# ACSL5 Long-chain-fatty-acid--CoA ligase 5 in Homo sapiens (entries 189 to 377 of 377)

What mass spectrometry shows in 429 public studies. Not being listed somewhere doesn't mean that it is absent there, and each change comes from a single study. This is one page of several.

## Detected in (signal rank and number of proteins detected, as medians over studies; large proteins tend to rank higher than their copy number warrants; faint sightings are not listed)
  mature monocyte-derived dendritic cells	#2500 of 3800 (1 study)
  KG-1 cells	#3200 of 6000 (1 study)
  MM6 cells	#3200 of 5900 (1 study)
  SKM-1 cells	#3200 of 6000 (1 study)
  THP-1 cells	#3200 of 6100 (8 studies, middle half 1800 to 3900)
  memory T cells	#3100 of 5500 (1 study)
  OCI-AML5 cells	#3200 of 5900 (1 study)
  MOLM-13 cells	#3700 of 7600 (2 studies, 3600 to 3700)
  NCI-H929 cells	#3900 of 8500 (1 study)
  monocyte-derived mature dendritic cells (Homo sapiens with Human alphaherpesvirus 2)	#2600 of 3900 (1 study)
  urothelial cells (Homo sapiens with BK polyomavirus)	#3700 of 7500 (1 study)
  chronic lymphocytic leukemia cells	#2700 of 4000 (2 studies, 2500 to 2900)
  OCI-AML3 cells	#2800 of 4300 (3 studies, 1100 to 3200)
  urothelial cells	#3700 of 7500 (1 study)
  breast tumor	#2700 of 4100 (1 study)
  MM.1S cells	#3400 of 6100 (6 studies, 2500 to 4000)
  skin-derived mast cells	#2800 of 4100 (1 study)
  PLB-985 cells	#3300 of 5900 (1 study)
  ovarian carcinoma	#2900 of 4400 (1 study)
  SET-2 cells	#3400 of 5900 (1 study)
  KM12 cells	#3600 of 6700 (1 study)
  mobilized peripheral blood CD34+ cells	#4000 of 8300 (1 study)
  KBM-7 cells	#3900 of 7500 (1 study)
  PEO1 cells	#3500 of 6300 (1 study)
  bone marrow plasma cells	#3500 of 5900 (1 study)
  LP-1 cells	#4100 of 8100 (1 study)
  OCI-AML2 cells	#3300 of 5200 (2 studies, 3000 to 3500)
  THP-1 cells (Homo sapiens with Semliki Forest virus)	#3200 of 4900 (1 study)
  vertebra bone marrow	#3300 of 5400 (1 study)
  neutrophils	#3200 of 5000 (1 study)
  RKO cells	#3900 of 7300 (1 study)
  naive T cells	#3300 of 5400 (1 study)
  pancreatic cancer cells	#3600 of 6300 (1 study)
  skin tumor	#3700 of 6500 (1 study)
  low-grade serous ovarian carcinoma cell lines	#3500 of 5500 (1 study)
  lung microvascular endothelial cells	#3200 of 4600 (1 study)
  SW620 cells	#3800 of 6700 (2 studies, 3300 to 4400)
  DAOY cells	#4000 of 7000 (1 study)
  MEG-01 cells	#4200 of 7400 (1 study)
  OPM-2 cells	#4400 of 8100 (1 study)
  OECM-1 cells	#4000 of 6700 (1 study)
  microglia	#4200 of 7200 (1 study)
  SIG-M5 cells	#3800 of 5800 (1 study)
  JeKo-1 cells	#3700 of 5500 (1 study)
  HEL92.1.7 cells	#3900 of 5800 (1 study)
  EOL-1 cells	#3900 of 5900 (1 study)
  endothelial colony forming cells	#4800 of 8300 (1 study)
  1BR3-hTERT cells	#4500 of 7400 (1 study)
  EA.hy926 cells	#4700 of 7900 (2 studies, 4500 to 4900)
  melanoma	#4600 of 7300 (1 study)
  NCI-H1975 cells	#4800 of 7900 (1 study)
  liver endothelial cells	#5100 of 8400 (1 study)
  HEK293 cells	#4900 of 7500 (2 studies, 2900 to 7000)
  SEM cells	#5200 of 8100 (1 study)
  MV4-11 cells	#5400 of 8400 (2 studies, 4700 to 6000)
  breast	#5000 of 7300 (1 study)
  valve interstitial cells	#5100 of 7600 (1 study)
  blood outgrowth endothelial cells	#5500 of 8300 (1 study)
  K562 cells	#5500 of 8100 (1 study)
  MIA PaCa-2 cells	#5700 of 8600 (1 study)
  cardiac endothelial cells	#5800 of 8400 (1 study)
  MDA-MB-468 cells	#6800 of 11000 (1 study)
  SK-MEL-28 cells	#7200 of 11000 (1 study)

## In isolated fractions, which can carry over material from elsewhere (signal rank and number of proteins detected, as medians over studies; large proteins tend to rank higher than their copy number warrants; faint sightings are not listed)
  retinal pigment epithelium, mitochondria-enriched fraction	#62 of 4100 (1 study)
  Caco-2 cells, membranes	#50 of 2600 (1 study)
  HCT116 cells, membranes	#66 of 3100 (2 studies, 45 to 88)
  HCT116 cells, mitochondria	#110 of 2700 (1 study)
  liver, microsomes	#140 of 3800 (1 study)
  pancreatic cancer cell lines, cell surface	#230 of 3600 (1 study)
  HCT116 cells, nucleus	#260 of 3500 (3 studies, 220 to 610)
  pancreatic cancer cell lines, nucleus	#390 of 2800 (1 study)
  HCT116 cells, cytoplasm	#450 of 2700 (1 study)
  liver, low-speed pellet	#580 of 3600 (1 study)
  liver, RIPA-soluble fraction	#460 of 2200 (1 study)
  RT4 cells, amyloid fraction	#350 of 1300 (1 study)
  cerebral cortex, microvessels	#1400 of 6100 (1 study)
  MDA-MB-231 cells, membranes	#1300 of 4300 (1 study)
  iPSC-derived cardiac fibroblast matrix, decellularized extracellular matrix	#1700 of 5700 (1 study)

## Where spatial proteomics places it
  endoplasmic reticulum	liver, SGBS adipocytes, THP-1 cells

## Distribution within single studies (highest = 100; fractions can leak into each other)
  large intestine cancer cell lines 100, stomach cancer cell lines 71, pancreas cancer cell lines 52, liver cancer cell lines 29, down to autonomic ganglia cancer cell lines 11
  HCC70 cells 100, HCC1937 cells 64, SK-BR-3 cells 62, HCC1187 cells 56, down to MCF7 cells 15
  MDA-MB-231 cells 100, HCC1937 cells 23, HCC1599 cells 18, HCC2157 cells 18, down to MDA-MB-453 cells 11
  hepatocytes 100, Kupffer cells 5, liver sinusoidal endothelial cells 1, hepatic stellate cells 1
  HT-29 cells 100, induced pluripotent stem cells 6, RKO cells 3
  HL-60 cells 100, UT-7 cells 73, KG-1a cells 60, ME-1 cells 52, down to MV4-11 cells 9
  COG-LL-394h cells 100, TALL-104 cells 96, COG-LL-356h cells 83, CCRF-SB cells 78, down to BE-13 cells 16
  SU.86.86 cells 100, TT cells 1, COR-L24 cells 1
  Caco-2 cells membranes 100
  MKN cells 100, NUGC cells 23
  HCT116 cells 100, RPE1 cells 7, U2OS cells 6, HEK293T cells 6
  HepG2 cells 100, SNU-387 cells 58, PLC/PRF/5 cells 32, HuH-6 cells 19, down to HLE cells 1
  AsPC-1 cells 100, Panc 10.05 cells 10, SW1990 cells 3
  HepG2 cells 100, GAMG cells 1, RKO cells 1, MCF7 cells 1, down to A549 cells 1
  HepG2 cells 100, SNU-387 cells 58, PLC/PRF/5 cells 31, Huh-6 cells 19, down to PH5CH-LTm cells 1
  NOMO-1 cells 100, MOLM-16 cells 77, K562 cells 14
  MDA-MB-231 cells 100, BT-549 cells 5, MCF10A cells 5
  terminal ileum 100, proximal colon 12, distal colon 11
  fractions of MDA-MB-231 cells: blebbisomes 100, motile vesicles 89, large extracellular vesicles 52, small extracellular vesicles 45

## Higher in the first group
  human 1BR3-hTERT immortalized fibroblasts | 6 Gy irradiation (48 h) vs untreated, in PBRM1 knockout cells | 2.1× (n=2)
  human ASC/TERT1 adipose-derived mesenchymal stem cells carrying an empty vector | osteogenic induction for 14 days vs growth medium (day 0), mock control cells | quantified only in mock day 14 (n=3)
  cultured human brain endothelial cells | interferon gamma vs untreated | 5.3× (n=3)
  differentiated epithelial cells of human colon organoids grown in vitro vs stem cells of human colon organoids grown in vitro | differentiated cells vs stem cells | 1.9× (n=3)
  cultured human cells (FamC set) | Torin plus ATR inhibitor vs Torin alone | 1.9× (n=4)
  cultured human cells | FBL knockdown vs scrambled control, 96 h | 1.4× (n=3)
  cultured human cells | STM METTL3 inhibitor vs DMSO | 1.3× (n=4)
  adipocytes differentiated in culture from stromal vascular fraction cells of human subcutaneous adipose tissue | rosiglitazone vs solvent control | 30× (n=7)
  microdissected parenchymal regions of pancreas from pancreatic ductal adenocarcinoma patients | neoplastic parenchyma vs histologically healthy acinar parenchyma | 3.4× (n=9)
  human H1944 lung adenocarcinoma cells grown after hormone deprivation | hydrocortisone (2.75 µM, 48 h) vs vehicle | quantified only in hydrocortisone (n=3)
  3D spheroids of primary human hepatocytes | serum-free substitute vs fetal bovine serum at seeding, 1 week culture | 2.1× (n=4)
  3D spheroids of primary human hepatocytes | serum-free substitute vs fetal bovine serum at seeding, 2 weeks culture | 1.6× (n=4)
  3D spheroids of primary human hepatocytes | serum-free substitute vs fetal bovine serum at seeding, 3 weeks culture | 1.6× (n=4)
  human HT29 colorectal cancer cells | PHD2 and GSTP1 double knockout vs control | 1.7× (n=3)
  cultured human umbilical vein endothelial cells | interferon gamma vs untreated | 4.4× (n=3)
  induced hepatocytes differentiated from human iPSCs in culture vs human induced pluripotent stem cells | induced hepatocytes vs iPSCs, both control | quantified only in iHep control (n=5)
  human Ff-I01 iPSCs differentiated into hepatocyte-like cells in 2D culture | day 11 of differentiation vs day 0 iPSCs | 1.9× (n=3)
  human Ff-I01 iPSCs differentiated into hepatocyte-like cells in 2D culture | day 13 of differentiation vs day 0 iPSCs | 40× (n=3)
  human Ff-I01 iPSCs differentiated into hepatocyte-like cells in 2D culture | day 17 of differentiation vs day 0 iPSCs | 150× (n=2)
  human Ff-I01 iPSCs differentiated into hepatocyte-like cells in 2D culture | day 21 of differentiation vs day 0 iPSCs | 110× (n=3)
  human jejunal enteroids derived from adult stem cells | apical-out suspension culture vs Matrigel culture, both in differentiation medium for 6 days | 3.3× (n=4)
  human JeKo-1 mantle cell lymphoma cells with CRISPR activation | CTL019 CAR-T cells (3 days) vs no CAR-T cells, non-targeting control | 2.8× (n=3)
  fresh-frozen tumour tissue from patients with liver or bile duct cancers | hepatocellular carcinoma vs intrahepatic cholangiocarcinoma on normal liver | 6.6× (n=6)
  formalin-fixed paraffin-embedded non-small cell lung cancer tissue | lung adenocarcinoma vs squamous cell carcinoma | 3× (n=14)
  human MDA-MB-231 breast cancer cells | palbociclib (7 days) vs DMSO, in serum-containing medium | 1.8× (n=2)
  human MDA-MB-231 breast cancer cells | palbociclib (7 days) vs DMSO, serum-free medium for the last 24 h | 1.8× (n=3)
  human MDA-MB-231 breast cancer cells vs human MCF-10A breast epithelial cells | MDA-MB-231 triple-negative breast cancer cells vs non-tumorigenic MCF-10A cells | 20× (n=9)
  human NCI-H1944 lung adenocarcinoma cells | IFN-γ (24 h) vs no IFN-γ, both with negative control siRNA | 1.5× (n=3)
  human NCI-H1944 lung adenocarcinoma cells | IFN-γ (48 h) vs no IFN-γ, both with negative control siRNA | 1.3× (n=3)
  human NCI-H1944 lung adenocarcinoma cells | IFN-γ (24 h) vs no IFN-γ, both with PTP4A1 siRNA | 1.6× (n=3)
  human NCI-H1944 lung adenocarcinoma cells | IFN-γ (48 h) vs no IFN-γ, both with PTP4A1 siRNA | 1.6× (n=3)
  formalin-fixed paraffin-embedded pancreas tissue from people | pancreatic ductal adenocarcinoma vs normal | 2.8× (n=9)
  pancreatic cells differentiated in vitro from human embryonic stem cell line HUES8 | day 59 duct-like organoids vs day 13 pancreatic progenitors | 1.5× (n=3)
  human SNU-C5 colorectal cancer cells | IFNγ priming vs no priming, both infected with EPEC-0 for 2 h | 2.1× (n=2)
  human SNU-C5 colorectal cancer cells | IFNγ priming vs no priming, both infected with EPEC-1 for 2 h | 2× (n=2)
  human THP-1 cells | Semliki Forest virus infection vs mock | 2× (n=4)
  human U937 promonocytic cells | DON plus prostratin vs untreated | 1.3× (n=3)
  human VL-17A cells (HepG2 derivative overexpressing alcohol dehydrogenase and CYP2E1) | 100 mM ethanol for 48 h vs untreated | 2.4× (n=5)

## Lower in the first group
  extracellular vesicles isolated from human amniotic fluid | term vs second trimester gestation | 7.4× (n=6)
  ascending colon biopsies from pediatric patients | Crohn's disease affected area vs control | 2.5× (n=32)
  ascending colon biopsies from pediatric patients | ulcerative colitis affected area vs control | 2.7× (n=30)
  ascending colon biopsies from pediatric patients | Crohn's disease affected area vs non-affected area | 2.2× (n=32)
  human C3A hepatocellular carcinoma cells | 3D culture vs 2D culture | 1.9× (n=3)
  stably transduced human cultured cells | PIM3 overexpression vs empty vector control | 2.7× (n=3)
  laser-microdissected epithelial cells from human fallopian tube lesions and high-grade serous carcinoma | invasive carcinoma vs FOXJ1-negative epithelium | 2.2× (n=6)
  human HCT116 colorectal cancer cells | BRG1 knockout after 8 months vs early time point | 1.9× (n=2)
  human HCT116 colorectal carcinoma cells | auranofin vs untreated control | 1.7× (n=3)
  ileal biopsies from patients with Crohn's disease | ulcer edge vs paired non-involved tissue | 2.2× (n=8)
  human induced pluripotent stem cells 201B7 vs human dermal fibroblasts HDF1388 in culture | iPSC 201B7 vs parental dermal fibroblasts | quantified only in Fibroblasts (n=3)
  intestinal biopsies (ileum or colon) from newly diagnosed, treatment-naive patients and healthy controls | Crohn's disease vs healthy control | 2.1× (n=67)
  human JeKo-1 mantle cell lymphoma cells with CRISPR activation | RNF19B activation vs non-targeting control, both after CTL019 CAR-T cells | 1.7× (n=3)
  liver tissue from patients with hepatocellular carcinoma | hepatocellular carcinoma tumor vs adjacent non-tumor tissue | 3.8× (n=124)
  liver tissue of hepatocellular carcinoma patients | hepatocellular carcinoma tumor vs matched adjacent non-tumor tissue | 4.9× (n=8)
  formalin-fixed paraffin-embedded liver tissue from patients with hepatocellular carcinoma | lymphocyte-rich hepatocellular carcinoma vs adjacent normal tissue | 2× (n=13)
  immune cell-depleted cell pellets (tumor, hepatocyte and stromal cells) from liver tissue of patients with hepatocellular carcinoma | hepatocellular carcinoma tumor vs adjacent non-tumorous liver | 2.3× (n=29)
  RIPA-soluble protein fraction of human liver tissue | severe alcohol-related hepatitis vs healthy liver | 8.6× (n=11)
  RIPA-soluble protein fraction of human liver tissue | alcohol-related cirrhosis vs healthy liver | 2.6× (n=11)
  RIPA-soluble protein fraction of human liver tissue | severe alcohol-related hepatitis vs alcohol-related cirrhosis | 2.5× (n=12)
  RIPA-insoluble protein fraction of human liver tissue | severe alcohol-related hepatitis vs healthy liver | 3.1× (n=11)
  lung tissue of non-small cell lung cancer patients | lung tumor vs normal tumor-adjacent tissue | 2× (n=25)
  membrane proteins from human lung adenocarcinoma cell lines | CL1-5 cell line vs CL1-0 cell line | 5.7× (n=3)
  early-stage non-small cell lung cancer tumours | squamous cell carcinoma vs adenocarcinoma | 2.4× (n=32)
  early-stage non-small cell lung cancer tumours | large cell carcinoma vs adenocarcinoma | 1.7× (n=22)
  early-stage non-small cell lung cancer tumours | large cell neuroendocrine carcinoma vs adenocarcinoma | 2× (n=10)
  human MDA-MB-231 triple-negative breast cancer cells | cisplatin-resistant vs cisplatin-sensitive | 1.7× (n=3)
  monocyte-derived myeloid cells from healthy human blood donors | CAF-induced MDSC vs immature dendritic cells | 3× (n=3)
  human OE33 oesophageal adenocarcinoma cells | radioresistant OE33R vs parental radiosensitive OE33P | 1.7× (n=4)
  in vitro differentiated human SGBS adipocytes | 10 µM TBBPA vs DMSO (8 days) | 2.6× (n=4)
  in vitro differentiated human SGBS adipocytes | 10 µM TBBPS vs DMSO (8 days) | 1.5× (n=4)
  in vitro differentiated human SGBS adipocytes | 10 µM TCBPA vs DMSO (8 days) | 2.2× (n=4)
  human SUM159 breast cancer cells | MZ1-resistant vs parental | 2.9× (n=4)

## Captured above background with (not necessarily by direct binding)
  neutravidin pull-downs of clicked probe-labeled proteins from human epithelial cancer cells | x-alk-IAA probe with UV vs DMSO vehicle | 2.3× (n=4)
  immunoprecipitates from DSP-crosslinked human HCT116 cells | anti-Protrudin immunoprecipitation vs no-antibody control | 2.5× (n=3)
  immunoprecipitates from human HCT116 colon carcinoma cells | anti-p62 immunoprecipitation vs IgG control, trisomy 13 cells with bafilomycin A1 | 2.1× (n=4)
  anti-GFP pull-downs from human HCT116 cells | UTP4-GFP pull-down vs control | 2.5× (n=3)
  anti-HA pull-downs from human HepG2-NTCP cells transfected with empty vector or HA-tagged hepatitis B virus core protein | HBc-HA pull-down vs empty vector control pull-down | 4.1× (n=3)
  streptavidin pull-downs of biotinylated proteins from human HMC-1.2 mast cell leukemia cells expressing IRE1α-TurboID vs streptavidin pull-downs of biotinylated proteins from human HMC-1.2 mast cell leukemia cells expressing V5-TurboID | IRE1α-TurboID vs V5-TurboID control, both with DMSO | 12× (n=3)
  streptavidin pull-downs of biotinylated proteins from human HMC-1.2 mast cell leukemia cells expressing IRE1α-TurboID vs streptavidin pull-downs of biotinylated proteins from human HMC-1.2 mast cell leukemia cells expressing V5-TurboID | IRE1α-TurboID vs V5-TurboID control, both with tunicamycin | 5× (n=3)
  streptavidin pull-downs of biotinylated proteins from human HMC-1.2 mast cell leukemia cells expressing IRE1β-TurboID vs streptavidin pull-downs of biotinylated proteins from human HMC-1.2 mast cell leukemia cells expressing V5-TurboID | IRE1β-TurboID vs V5-TurboID control, both with DMSO | 8.7× (n=3)
  streptavidin pull-downs of biotinylated proteins from human HMC-1.2 mast cell leukemia cells expressing IRE1β-TurboID vs streptavidin pull-downs of biotinylated proteins from human HMC-1.2 mast cell leukemia cells expressing V5-TurboID | IRE1β-TurboID vs V5-TurboID control, both with tunicamycin | 5.7× (n=3)
  anti-FLAG pull-downs from human MDA-MB-231 cells | Flag-UBL3 pull-down vs Flag empty vector | 14× (n=3)
  anti-FLAG pull-downs from human MDA-MB-231 cells | Flag-UBL3 pull-down vs Flag-UBL3 C113/114A mutant pull-down | 18× (n=3)

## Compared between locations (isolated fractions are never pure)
  Homo sapiens CD4+ T cells | membrane/organelle fraction vs cytosol, resting cells | 4.6× higher (n=3)
  cortical brain tissue of healthy adult humans | isolated cerebral vessels vs bulk cortical tissue | 4.8× higher (n=4)
  laser-capture microdissected formalin-fixed lung tissue from humans | fibroblastic foci vs IPF alveoli | 21× lower (n=12)
  Homo sapiens | HCT116 vs HCT15 cells, both with BSA vehicle | 8.4× higher (n=6)
  Homo sapiens | hepatic stellate cells vs hepatocytes | 1100× lower (n=3)
  Homo sapiens | HepG2 cells vs PH5CH hepatocytes | 93× higher (n=3)
  Homo sapiens | HT-29 cells vs iPSCs | 17× higher (n=3)
  Homo sapiens | liver sinusoidal endothelial cells vs hepatocytes | 350× lower (n=3)
  extracellular vesicles from human MDA-MB-231 breast cancer cells | MoVes vs small EVs | 2× higher (n=3)